Title: Mus musculus Ednrb Endothelin receptor type B

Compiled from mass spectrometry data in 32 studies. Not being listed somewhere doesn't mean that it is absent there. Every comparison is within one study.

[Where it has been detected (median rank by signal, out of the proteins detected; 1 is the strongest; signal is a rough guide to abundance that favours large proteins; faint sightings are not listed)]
- liver sinusoidal endothelial cells | no. 1800 of 6500 (1 study)
- peritoneal macrophages | no. 1900 of 6800 (1 study)
- cortical neurons | no. 3100 of 6900 (1 study)
- glomerular endothelial cells | no. 2400 of 4000 (1 study)
- kidney glomerulus | no. 3900 of 8800 (1 study)
- cerebellum | no. 3400 of 6700 (4 studies, 1500 to 4600)
- brain | no. 3900 of 7800 (3 studies, 3900 to 6700)
- lung | no. 4200 of 8500 (4 studies, 3100 to 5300)
- peritoneal exudate cells | no. 3100 of 4700 (1 study)
- striatum | no. 4300 of 7800 (3 studies, 2400 to 5700)
- spinal cord stem cell cultures | no. 4500 of 7700 (1 study)
- cerebral cortex | no. 4900 of 8600 (1 study)
- thalamus | no. 5000 of 8800 (1 study)
- hippocampal neurons | no. 5400 of 8000 (1 study)
- glomeruli | no. 6400 of 9700 (1 study)

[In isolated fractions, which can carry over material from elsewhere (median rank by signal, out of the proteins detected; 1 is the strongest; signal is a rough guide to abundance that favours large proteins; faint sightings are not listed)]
- dermal microvascular endothelial cells, extracellular vesicles | no. 330 of 3300 (1 study)

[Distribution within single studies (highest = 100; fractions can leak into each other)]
- cerebellum 100, tectum 53, septum 49, olfactory bulb 49, down to striatum 43

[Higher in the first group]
- 5 uM corticosterone (24 h) vs medium control, in mouse brain endothelial bEnd.3 cells: 3.7× (n=5)
- Compound 27 Elovl1 inhibitor (7 days) vs vehicle, in membrane fraction of bone marrow cells from INR leukemic mice co-cultured with bone marrow endothelial cells: 2.4× (n=3)
- anti-THSD7A IgG vs control IgG, in wild-type mice, in isolated glomeruli of mice: 2.3× (n=7)
- CGI-58 ASO vs control ASO, both on CDAHFD, in liver of mice fed a choline-deficient, L-amino acid-defined, high-fat diet: 1.6× (n=6)
- spared nerve injury vs sham surgery, 14 days after, in sciatic nerve of 4-week-old female mice: quantified only in female 4w SNI d14 (n=5)

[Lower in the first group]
- 4 weeks vs 1 week of age, in brain of C57BL/6J mice: 2.3× (n=9)
- 4 weeks vs 1 week of age, in kidney of C57BL/6J mice: 1.9× (n=10)
- bleomycin-induced fibrosis at day 28 vs healthy day 0, in lung tissue of mice: 2.3× (n=4)
- bleomycin (21 days) vs PBS, in wild type, in lung of adult C57BL/6J mice: 1.5× (n=3)

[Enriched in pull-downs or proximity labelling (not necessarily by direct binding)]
- LysoTag lysosome IP vs mock IP, VPS35 D620N, in anti-HA pull-downs from immortalized mouse embryonic fibroblasts: quantified only in D620N lysosome IP (n=6)

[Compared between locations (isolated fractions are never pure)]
- lung vs liver, ZT10, in Mus musculus nuclear extract: quantified only in Lung ZT10 (n=3)
- mesangial cells vs endothelial cells, in Mus musculus: quantified only in endothelial (n=5)
- podocytes vs endothelial cells, in Mus musculus: quantified only in endothelial (n=5)